SNX30 Sorting nexin-30, Homo sapiens [Q5VWJ9]

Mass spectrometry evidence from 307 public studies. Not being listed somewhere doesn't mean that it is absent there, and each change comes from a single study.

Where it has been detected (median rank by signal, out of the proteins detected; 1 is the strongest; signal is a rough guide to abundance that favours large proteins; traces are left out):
entorhinal cortex [rank 460 of 4800 (1 study)]
oocytes [rank 460 of 1900 (1 study)]
iPSC-derived dopaminergic neurons [rank 1500 of 8800 (1 study)]
2-cell embryo [rank 1300 of 6100 (1 study)]
prefrontal cortex [rank 1600 of 8500 (1 study)]
iPSC-derived cortical neurons [rank 1200 of 4600 (1 study)]
germinal vesicle oocytes [rank 1400 of 6000 (1 study)]
perirhinal cortex [rank 1300 of 4900 (1 study)]
SK-MEL-239 cells [rank 1300 of 4700 (1 study)]
iPSC-derived neurons [rank 1900 of 6900 (5 studies, 640 to 2500)]
iPSC-derived astrocytes (Homo sapiens with JC polyomavirus) [rank 2000 of 7600 (1 study)]
K029A cells [rank 1900 of 6600 (1 study)]
CA1 region of hippocampus [rank 1700 of 5300 (1 study)]
iPSC-derived neural cells [rank 2200 of 8300 (1 study)]
microglia [rank 2100 of 7200 (1 study)]
differentiated neural progenitor cells [rank 1900 of 5900 (1 study)]
OECM-1 cells [rank 2100 of 6700 (1 study)]
kidney [rank 1700 of 4500 (3 studies, 1500 to 2700)]
HFFF2 cells (Homo sapiens with Human betaherpesvirus 5) [rank 2100 of 6800 (1 study)]
blood platelets [rank 1600 of 3700 (2 studies)]
induced neurons [rank 2000 of 5900 (5 studies, 900 to 2300)]
iPSC-derived retinal pigment epithelium [rank 2300 of 7600 (1 study)]
kidney tubulointerstitium [rank 2200 of 6800 (1 study)]
temporal cortex [rank 1900 of 4800 (2 studies, 1600 to 2100)]
SK-MEL-28 cells [rank 2800 of 11000 (1 study)]
middle temporal gyrus [rank 1600 of 3200 (1 study)]
sensorimotor cortex [rank 1600 of 3200 (1 study)]
hippocampus [rank 1900 of 4800 (3 studies, 1800 to 2300)]
pluripotent stem cell-derived neurons [rank 1900 of 4100 (1 study)]
retinal pigment epithelium [rank 2600 of 7100 (1 study)]
MelJuSo cells [rank 2500 of 6700 (1 study)]
KCNR cells [rank 2900 of 8700 (1 study)]
mesenchymal stem cells [rank 2600 of 6800 (1 study)]
white matter [rank 1900 of 3600 (3 studies, 1800 to 3300)]
LGG275 astrocytoma cells [rank 2300 of 5300 (1 study)]
Purkinje cells [rank 1800 of 3400 (1 study)]
Caco-2 cells (Homo sapiens with Severe acute respiratory syndrome coronavirus 2) [rank 2200 of 4900 (3 studies, 2100 to 3300)]
kidney tubular epithelial cells [rank 3000 of 9200 (1 study)]
intestinal organoid monolayers (Homo sapiens with microbial community) [rank 2500 of 6300 (1 study)]
temporal lobe [rank 2000 of 3800 (1 study)]
MEL202 R625G-DEG cells [rank 2900 of 7900 (1 study)]
Merkel cell carcinoma xenograft tumor (Homo sapiens with Mus musculus) [rank 3400 of 11000 (1 study)]
iPSC-derived neuronal cells [rank 2800 of 7600 (1 study)]
BT-549 cells [rank 2800 of 7000 (3 studies, 2800 to 3800)]
cerebellum [rank 2000 of 3700 (5 studies, 1800 to 2400)]
Hs 578T cells [rank 2500 of 5500 (1 study)]
iPSC-derived microglia [rank 2800 of 6500 (3 studies, 2100 to 2900)]
gastric cancer cell lines [rank 3000 of 7500 (1 study)]
cerebral cortex [rank 2600 of 5500 (4 studies, 2000 to 3700)]
DAOY cells [rank 2900 of 7000 (1 study)]
mesangial cells [rank 2900 of 6800 (1 study)]
luminal progenitor cells [rank 2700 of 5800 (1 study)]
LX-2 cells [rank 3000 of 7300 (2 studies, 1700 to 4300)]
brainstem [rank 2200 of 4000 (1 study)]
premotor cortex [rank 2200 of 3700 (1 study)]
platelets [rank 2100 of 3600 (2 studies, 2000 to 2300)]
kidney cortex [rank 2800 of 6200 (1 study)]
kidney tubules [rank 2600 of 5000 (1 study)]
ARPE-19 cells [rank 3300 of 8300 (1 study)]
HFFF-TERT fibroblasts (Homo sapiens with Human betaherpesvirus 5) [rank 3200 of 7800 (1 study)]
T-REx-293 cells [rank 3500 of 8900 (1 study)]
mammary epithelial and breast cancer cell lines [rank 2400 of 4300 (1 study)]
Mast97 cells [rank 3500 of 8700 (1 study)]
iPSC-derived macrophages [rank 2700 of 5300 (3 studies, 2400 to 4400)]
MAST109 cells [rank 3500 of 8700 (1 study)]
monocyte-derived macrophages [rank 2900 of 5700 (4 studies, 1600 to 3200)]
MNT-1 cells [rank 2900 of 5800 (2 studies, 1900 to 3800)]
substantia nigra [rank 2700 of 5000 (2 studies, 2300 to 3100)]
iPSC-derived midbrain dopaminergic neurons [rank 3100 of 6800 (2 studies, 2700 to 3600)]
LM2 cells [rank 3200 of 7100 (1 study)]
Caco-2 cells [rank 2800 of 5200 (3 studies, 2400 to 3000)]
melanoma [rank 3300 of 7400 (2 studies, 2200 to 4500)]
brain [rank 2700 of 4900 (4 studies, 2200 to 3400)]
NALM-6 cells [rank 3600 of 8100 (1 study)]
occipital cortex [rank 2400 of 3800 (1 study)]
frontal cortex [rank 2500 of 3900 (4 studies, 1500 to 3500)]
skin fibroblasts [rank 3400 of 7300 (2 studies)]
SEM cells [rank 3600 of 8100 (1 study)]
HFFF2 cells [rank 3300 of 6700 (1 study)]
HEK293 cells [rank 3600 of 7700 (16 studies, middle half 3100 to 4600)]
fibroblasts (Homo sapiens with human cytomegalovirus) [rank 3300 of 6600 (1 study)]
MDA-MB-231 cells [rank 3400 of 6700 (6 studies, 2300 to 5600)]
lung [rank 3900 of 8800 (3 studies, 3600 to 4400)]
Ishikawa cells [rank 3500 of 6800 (1 study)]
medulloblastoma tumor [rank 3900 of 8300 (1 study)]
Flp-In T-REx 293 cells [rank 3900 of 8300 (1 study)]
MCF7 and T47D cells [rank 3700 of 7400 (1 study)]
T47D cells [rank 3400 of 5900 (3 studies, 2800 to 3700)]
dentate gyrus [rank 3100 of 4900 (1 study)]
SaOS-2 cells [rank 3200 of 5400 (2 studies, 2100 to 4400)]
peripheral blood mononuclear cells [rank 3500 of 6300 (3 studies, 3200 to 3900)]
midbrain organoids [rank 3500 of 6300 (1 study)]
KMS-34 cells [rank 3000 of 4700 (1 study)]
OVCAR-8 cells [rank 3700 of 6600 (1 study)]
GP2d cells [rank 3600 of 6200 (1 study)]
NB1 cells [rank 4100 of 8300 (2 studies, 3400 to 4900)]
medulloblastoma [rank 4000 of 7700 (2 studies, 3900 to 4200)]
SK-MEL-2 cells [rank 3700 of 6600 (1 study)]
renal proximal tubular epithelial cells [rank 4000 of 7500 (1 study)]
LUHMES cells [rank 3200 of 4700 (2 studies, 2400 to 3900)]
Huh7 cells (Homo sapiens with SARS coronavirus) [rank 3700 of 6500 (1 study)]
SH-SY5Y cells [rank 4500 of 9400 (5 studies, 3900 to 6500)]
HEK293T cells [rank 4000 of 7300 (17 studies, middle half 3100 to 5100)]
D283 Med cells [rank 4600 of 9600 (1 study)]
cortical organoids [rank 3500 of 5400 (2 studies, 3200 to 3800)]
placenta barrier model [rank 4000 of 7000 (1 study)]
synovial membrane [rank 4000 of 7000 (1 study)]
cerebral organoids [rank 4100 of 7200 (4 studies, 3600 to 4200)]
pancreatic neuroendocrine neoplasm [rank 4000 of 7000 (1 study)]
H1299 cells [rank 4200 of 7500 (2 studies, 3800 to 4600)]
urothelial cells (Homo sapiens with BK polyomavirus) [rank 4200 of 7500 (1 study)]
PNT1A cells [rank 3500 of 5300 (1 study)]
colon organoids [rank 4200 of 7400 (1 study)]
head and neck squamous cell carcinoma tumor [rank 4700 of 9200 (1 study)]
renal proximal tubular epithelial cells (Homo sapiens with BK polyomavirus) [rank 4200 of 7500 (1 study)]
dermal fibroblasts [rank 4200 of 7100 (2 studies, 3200 to 5100)]
A375 cells [rank 4400 of 8000 (4 studies, 3400 to 4600)]
urothelial cells [rank 4300 of 7500 (1 study)]
osteosarcoma cells [rank 4200 of 7100 (1 study)]
ovarian clear cell carcinoma cells [rank 3900 of 6100 (1 study)]
SW480 cells [rank 4400 of 7900 (5 studies, 3800 to 5300)]
trophectoderm-like cells [rank 4600 of 8600 (1 study)]
NCI-H660 cells [rank 4800 of 9500 (1 study)]
telencephalic organoids [rank 3800 of 5900 (1 study)]
testis [rank 3800 of 5700 (1 study)]
colorectal tumor [rank 5000 of 10000 (1 study)]
induced hepatocytes [rank 3800 of 5900 (1 study)]
MCF7 cells [rank 4400 of 7800 (9 studies, middle half 3300 to 5000)]
HCT116 cells [rank 4700 of 8700 (5 studies, 3400 to 5200)]
THP-1 macrophages [rank 4300 of 7100 (1 study)]
VCaP cells [rank 4300 of 7100 (1 study)]
liver spheroids [rank 3900 of 5900 (1 study)]
foreskin fibroblasts [rank 4400 of 7200 (1 study)]
transplanted colon organoids [rank 4200 of 6700 (1 study)]
LS1034 cells [rank 4600 of 7900 (1 study)]
embryoid bodies [rank 4400 of 7200 (1 study)]
1321N1 cells [rank 5300 of 11000 (1 study)]
Huh7 cells (Homo sapiens with MERS coronavirus) [rank 4300 of 6900 (1 study)]
osteoblasts [rank 4300 of 7100 (1 study)]
QBI-293 cells [rank 4300 of 7000 (1 study)]
PSN1 cells [rank 4900 of 8900 (1 study)]
jejunal enterocytes [rank 4100 of 6200 (1 study)]
valve interstitial cells [rank 4500 of 7600 (1 study)]
KBM-7 cells [rank 4500 of 7500 (1 study)]
GSC456 glioblastoma stem cells [rank 4400 of 7000 (1 study)]
A549 cells [rank 5100 of 9400 (2 studies, 3900 to 6200)]
hippocampal graft (Homo sapiens with Mus musculus) [rank 4600 of 7600 (1 study)]
SNU-423 cells [rank 4300 of 6600 (1 study)]
HEK293 Flp-In cells [rank 4800 of 8400 (1 study)]
THP-1 macrophages (Homo sapiens with Vaccinia virus) [rank 4500 of 7200 (1 study)]
Huh7 cells [rank 4600 of 7600 (5 studies, 4300 to 6000)]
MRC-5 cells (Homo sapiens with Simian adenovirus Y25 with Severe acute respiratory syndrome coronavirus 2) [rank 4100 of 5900 (1 study)]
glioblastoma [rank 4800 of 8300 (2 studies, 4400 to 5200)]
N/TERT-1 keratinocytes [rank 4400 of 6900 (1 study)]
U2OS cells [rank 4800 of 8200 (2 studies, 3700 to 5900)]
sperm [rank 4300 of 6800 (2 studies, 3100 to 5600)]
bone marrow mesenchymal stem cells [rank 4400 of 7100 (1 study)]
MM.1S cells [rank 4600 of 7600 (2 studies, 4600 to 4700)]
LS180 cells [rank 5500 of 11000 (1 study)]
SW1463 cells [rank 4900 of 8600 (1 study)]
HepG2 cells [rank 4800 of 8200 (8 studies, middle half 3900 to 5200)]
colon goblet cells [rank 4400 of 6800 (1 study)]
RKO cells [rank 4600 of 7300 (3 studies, 3300 to 5100)]
metastatic pancreatic ductal adenocarcinoma tumor [rank 4500 of 7000 (1 study)]
breast tumor [rank 4400 of 6700 (1 study)]
embryonic stem cells [rank 5200 of 9300 (2 studies, 5000 to 5500)]
IMR-90 cells [rank 4700 of 7500 (1 study)]
WM239A cells [rank 4600 of 7200 (1 study)]
mammary xenograft tumor (Homo sapiens with Mus musculus) [rank 4900 of 8100 (1 study)]
MIA PaCa-2 cells [rank 4800 of 7800 (2 studies, 3600 to 6000)]
U-87 MG cells [rank 4800 of 7900 (2 studies, 4800 to 4900)]
BT-20 cells [rank 4900 of 8100 (1 study)]
KM12SM cells [rank 4500 of 6700 (1 study)]
MD55A3 cells [rank 4800 of 7700 (1 study)]
RC-K8 cells [rank 4900 of 7800 (1 study)]
MCF10A cells [rank 4900 of 7800 (2 studies, 3500 to 6300)]
HT-29 cells [rank 5200 of 8600 (2 studies, 4300 to 6100)]
GAMG cells [rank 4700 of 7000 (2 studies, 4500 to 4900)]
induced pluripotent stem cells [rank 5000 of 7900 (4 studies, 4300 to 5500)]
HAP1 cells [rank 4800 of 7200 (5 studies, 3000 to 6600)]
MDA-MB-468 cells [rank 5900 of 11000 (1 study)]
lentoid bodies [rank 5300 of 8700 (1 study)]
DLD-1 cells [rank 5500 of 9300 (2 studies, 5200 to 5900)]
SW620 cells [rank 5100 of 7900 (1 study)]
MFM223 and MDA-MB-231 cells [rank 4800 of 6900 (1 study)]
OCI-Ly1 cells [rank 5200 of 7900 (1 study)]
HT-1080 cells [rank 5400 of 8500 (2 studies, 4900 to 5800)]
BT-474 cells [rank 5000 of 7300 (2 studies, 3300 to 6700)]
293T cells (Homo sapiens with Severe acute respiratory syndrome coronavirus 2) [rank 5100 of 7600 (1 study)]
Huh7 cells (Homo sapiens with Severe acute respiratory syndrome coronavirus 2) [rank 5100 of 7600 (1 study)]
293T cells [rank 5100 of 7600 (1 study)]
HaCaT cells [rank 5600 of 9000 (2 studies, 5500 to 5700)]
LNCaP cells [rank 5200 of 7600 (2 studies, 4200 to 6100)]
OPM-2 cells [rank 5600 of 8100 (1 study)]
cultured cancer cells [rank 5700 of 8300 (1 study)]
PC-3 cells [rank 6100 of 9000 (1 study)]
prostate cancer cells [rank 6700 of 9600 (1 study)]
iPSC-derived cardiomyocytes [rank 7200 of 11000 (1 study)]

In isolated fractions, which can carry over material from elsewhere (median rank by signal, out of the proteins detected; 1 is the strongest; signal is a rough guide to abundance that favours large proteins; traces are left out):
A549 cells, early endosomes (Homo sapiens with Influenza A virus) [rank 1400 of 7400 (1 study)]

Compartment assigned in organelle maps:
cytosol, including cytoskeleton (UniProt gives early endosome membrane) [HCC827 cells]
Golgi apparatus, including endosome and lysosome [MCF7 cells]
cytoplasm (UniProt gives early endosome membrane) [liver]
cytosol (UniProt gives early endosome membrane) [SGBS preadipocytes]

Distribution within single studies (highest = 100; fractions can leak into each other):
G-361 cells 100, SK-MEL-3 cells 78, SH-4 cells 76, SK-MEL-1 cells 71, down to RPMI-7951 cells 17
SEM cells 100, MN-60 cells 92, MHH-CALL-3 cells 85, Kasumi-10 cells 81, down to P12-ICHIKAWA cells 23
SK-MEL-2 cells 100, MCF7 cells 46, NCI-H1975 cells 38, LPS141 cells 34, down to NCI-H2030 cells 10
fractions of neural stem cells: cytosol 100, whole 75, nucleus 35

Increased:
STBD1 siRNA knockdown vs control siRNA — human clear cell renal cell carcinoma (ccRCC) cell line cells — 1.8× (n=3)
day 43 vs day 0 of differentiation — human cerebral organoids derived from stem cells — 2.1× (n=4)
day 70 vs day 0 of differentiation — human cerebral organoids derived from stem cells — 2.3× (n=4)
day 120 vs day 0 of differentiation — human cerebral organoids derived from stem cells — 2× (n=4)
differentiated cells vs stem cells — differentiated epithelial cells of human colon organoids grown in vitro vs stem cells of human colon organoids grown in vitro — 1.6× (n=3)
cortical organoids (IDMA medium) vs undifferentiated iPSCs — 10-week cortical organoids differentiated from human induced pluripotent stem cells vs human induced pluripotent stem cells (UCLiOO017-A-1 line) — 3.7× (n=3)
cortical organoids (BrainPhys medium) vs undifferentiated iPSCs — 10-week cortical organoids differentiated from human induced pluripotent stem cells vs human induced pluripotent stem cells (UCLiOO017-A-1 line) — 5.6× (n=3)
14 days of differentiation (PBS) vs undifferentiated — human neural stem cells differentiated in culture for 14 days vs human neural stem cells in culture — 2.8× (n=3)
embryoid body differentiation vs undifferentiated stem cells — embryoid bodies differentiated from human H9 embryonic stem cells vs human H9 embryonic stem cells — 1.6× (n=3)
embryoid body differentiation vs undifferentiated stem cells — embryoid bodies differentiated from human HS980 embryonic stem cells vs human HS980 embryonic stem cells — 1.3× (n=3)
5 µM FRB56 vs untreated — patient-derived GNS166 glioma stem cells cultured as adherent neural stem cell cultures — 1.7× (n=4)
gefitinib-resistant HCC827/GR vs parental HCC827 — human HCC827 lung adenocarcinoma cells — 2.3× (n=3)
Inflachromene (5 days) vs untreated — proliferative early-passage human IMR90 lung fibroblasts — 1.5× (n=3)
induced hepatocytes vs iPSCs, both control — induced hepatocytes differentiated from human iPSCs in culture vs human induced pluripotent stem cells — 2.2× (n=5)
Ngn2-induced neurons (18 days) vs hiPSCs — human hiPSC-derived Ngn2-induced neurons vs human hiPSCs — 17× (n=2)
differentiation time point 10 vs time point 1 — human iPSC-derived NGN2-induced glutamatergic neurons — 4.2× (n=2)
day 1 vs day 0 of neuronal differentiation — H9 human embryonic stem cells differentiating into induced neurons by NGN2 induction — 1.8× (n=2)
day 2 vs day 0 of neuronal differentiation — H9 human embryonic stem cells differentiating into induced neurons by NGN2 induction — 3.1× (n=2)
day 4 vs day 0 of neuronal differentiation — H9 human embryonic stem cells differentiating into induced neurons by NGN2 induction — 4× (n=2)
day 6 vs day 0 of neuronal differentiation — H9 human embryonic stem cells differentiating into induced neurons by NGN2 induction — 4.5× (n=2); this study has 3 more such comparisons
9 days of differentiation vs undifferentiated iPSCs — human iPSC-derived NGN2-induced glial-free excitatory neurons (igNeurons) differentiated from iPSCs — quantified only in Day 9 (n=3)
day 40 neurons vs undifferentiated iPSCs — human iPSC-derived NGN2-induced glial-free excitatory neurons (igNeurons) differentiated from iPSCs — quantified only in Day 40 (n=3)
day 7 of neuronal induction vs undifferentiated iPSCs — human iPSC-derived cells carrying doxycycline-inducible NGN2, cultured feeder-free — 14× (n=3)
day 14 of neuronal induction vs undifferentiated iPSCs — human iPSC-derived cells carrying doxycycline-inducible NGN2, cultured feeder-free — 16× (n=3)
day 17 of differentiation vs day 0 — human induced pluripotent stem cells differentiated into keratinocytes in culture — 1.6× (n=5)
day 3 of neuronal differentiation vs undifferentiated iPSCs — human KOLF2.1J iPSCs differentiated into neurons in culture — 4.5× (n=5)
day 7 of neuronal differentiation vs undifferentiated iPSCs — human KOLF2.1J iPSCs differentiated into neurons in culture — 11× (n=5)
day 10 of neuronal differentiation vs undifferentiated iPSCs — human KOLF2.1J iPSCs differentiated into neurons in culture — 16× (n=5)
day 14 of neuronal differentiation vs undifferentiated iPSCs — human KOLF2.1J iPSCs differentiated into neurons in culture — 16× (n=5); this study has 2 more such comparisons
day 5 vs day 3 of doxycycline-induced NGN3 differentiation — human NGN3-inducible iPSC-derived neurons (NGN3m line) differentiated in culture — 3.3× (n=3)
day 11 of differentiation vs day 0 iPSCs — human Ff-I01 iPSCs differentiated into hepatocyte-like cells in 2D culture — 1.6× (n=3)
day 13 of differentiation vs day 0 iPSCs — human Ff-I01 iPSCs differentiated into hepatocyte-like cells in 2D culture — 2.6× (n=3)
day 17 of differentiation vs day 0 iPSCs — human Ff-I01 iPSCs differentiated into hepatocyte-like cells in 2D culture — 3.5× (n=2)
day 21 of differentiation vs day 0 iPSCs — human Ff-I01 iPSCs differentiated into hepatocyte-like cells in 2D culture — 3× (n=3)
differentiation day 1 (24 h) vs proliferating myoblasts (day -1) — immortalized human KM155C25 skeletal muscle satellite cells — 1.3× (n=3)
hepatocellular carcinoma tumor vs adjacent non-tumor tissue — liver tissue from patients with hepatocellular carcinoma — 1.8× (n=124)
10 nM R1881 vs ethanol vehicle — human LNCaP cells grown in charcoal-stripped serum medium — 1.5× (n=3)
day 15 of differentiation vs day 0, wild type — human LUHMES cells differentiated towards neurons in culture — 3.6× (n=3)
STARD7 shRNA knockdown vs control shRNA — human MCF7 breast cancer cells — 1.9× (n=3)
5 uM brequinar (7 days) vs DMSO — human PaTu-8902 pancreatic cancer cells — 1.5× (n=3)
day 3 vs day 0 of neuronal induction, 2D culture — human ReNcell neural stem cells differentiated into neurons — 1.4× (n=2)
day 8 vs day 0 of neuronal induction, 2D culture — human ReNcell neural stem cells differentiated into neurons — 1.6× (n=2)
day 18 vs day 0 of neuronal induction, 2D culture — human ReNcell neural stem cells differentiated into neurons — 1.6× (n=2)
day 8 vs day 0 of neuronal induction, 3D culture — human ReNcell neural stem cells differentiated into neurons — 1.7× (n=2)
day 18 vs day 0 of neuronal induction, 3D culture — human ReNcell neural stem cells differentiated into neurons — 1.8× (n=2)
palbociclib 6 days vs 2 days — human RPE1 cells arrested in G1 with palbociclib — 1.6× (n=3)
DOT1L inhibitor plus EZH2 inhibitor vs DMSO — human SU-DHL-6 diffuse large B cell lymphoma cells — 1.6× (n=4)
acidic pH 6.4 vs pH 7.4, both in hypoxia — human SW1222 colorectal cancer cells — 1.7× (n=3)
PMA-differentiated M0 macrophages vs undifferentiated THP-1 monocytes — PMA-differentiated human THP-1 macrophages vs human THP-1 cells — 1.7× (n=3)
temozolomide for 6 days vs untreated — human U251 glioblastoma cells under continuous temozolomide treatment — 1.7× (n=5)
aging vs control — human WI-38 fibroblast cells — 1.7×

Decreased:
term vs second trimester gestation — extracellular vesicles isolated from human amniotic fluid — quantified only in Second trimester (n=6)
EBV infection (2 days) vs uninfected — primary B cells isolated from human peripheral blood and cultured — 1.6× (n=3)
EBV infection (4 days) vs uninfected — primary B cells isolated from human peripheral blood and cultured — 1.4× (n=3)
FLAG-UPF3A overexpression vs wild type — human HEK293 cells — quantified only in wild type (n=4)
10 µM DUBTAC A1 (48 h) vs DMSO — human Huh7 cells — 2× (n=3)
chronic BRAF-inhibitor resistant vs parental, both DMSO-treated — human K029A melanoma cells — 3.4× (n=3)
squamous cell carcinoma vs adenocarcinoma — early-stage non-small cell lung cancer tumours — 1.5× (n=32)
large cell carcinoma vs adenocarcinoma — early-stage non-small cell lung cancer tumours — 1.3× (n=22)
tamoxifen-resistant (TAMR) vs parental, both serum-starved and unstimulated — human MCF7 breast cancer cells — 1.7× (n=3)
tamoxifen-resistant (TAMR) cells with 4-hydroxytamoxifen vs parental cells in normal medium — human MCF7 breast cancer cells — 1.6× (n=3)
long-term estrogen deprivation vs parental regular medium — human MCF7 breast cancer cells — 1.9× (n=3)
CAF-induced MDSC vs immature dendritic cells — monocyte-derived myeloid cells from healthy human blood donors — 1.7× (n=3)
48 h after enzymatic dissociation vs undissociated monolayer — human induced pluripotent stem cell-derived retinal pigment epithelium monolayers — 1.3× (n=3)
TBXT-inhibiting DARPin D4 vs control DARPin E3_5, both with non-targeting sgRNA — human UM-Chor1 chordoma cells expressing Cas9 — 1.7× (n=3)
TBXT-inhibiting DARPin D4 vs control DARPin E3_5, both with IGFBP3 knockout — human UM-Chor1 chordoma cells expressing Cas9 — 1.6× (n=3)
MS chronic inactive lesion vs control white matter — laser-microdissected formalin-fixed post-mortem human brain tissue — quantified only in control white matter (n=3)

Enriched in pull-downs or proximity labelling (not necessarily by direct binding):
CD9-TurboID vs cytosolic TurboID, 240 min biotin — streptavidin pull-downs of biotinylated proteins from CD9-knockout human A549 lung epithelial cells — quantified only in CD9 uninfected 240 min (n=3)
FLAG-ACAD11 pull-down vs empty vector control pull-down — anti-FLAG pull-downs from human HEK293 cells — 2.1× (n=5)
HA-miniTurboID-DPP9 S730A pull-down vs cells without bait, both with thapsigargin — streptavidin pull-downs of biotinylated proteins from human HEK293 DPP9 knockout Flp-In T-REx cells — quantified only in mTB-DPP9 S730A bait (n=2)

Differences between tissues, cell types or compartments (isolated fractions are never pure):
late vs early endosomes, infected without amphotericin B — Homo sapiens A549 cells — 3.5× lower (n=3)
nucleus vs cytosol, resting cells — Homo sapiens CD4+ T cells — 3.4× lower (n=3)
membrane/organelle fraction vs cytosol, resting cells — Homo sapiens CD4+ T cells — 2.7× lower (n=3)
foreskin fibroblasts vs H9 embryonic stem cells — Homo sapiens — 1.4× higher (n=3)
hiPS cells vs HEK293 cells, both carrying inducible KRAB-dCas9 — Homo sapiens — 16× lower (n=3)
neurites vs somata, wild-type ZNF804A — Homo sapiens iPSC-derived cortical neurons — 2.3× higher (n=5)
nucleus vs cytosol — human neural stem cells — 2.7× lower (n=4)

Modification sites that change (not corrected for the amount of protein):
S40 phosphorylation (Q5VWJ9): lapatinib (24 h) vs DMSO — human OE19 oesophageal adenocarcinoma cells — 1.9× lower (n=3)
S40 phosphorylation (Q5VWJ9): LB-100 (4 µM, 12 h) vs untreated — human SW-480 colorectal adenocarcinoma cells — 1.5× higher (n=4)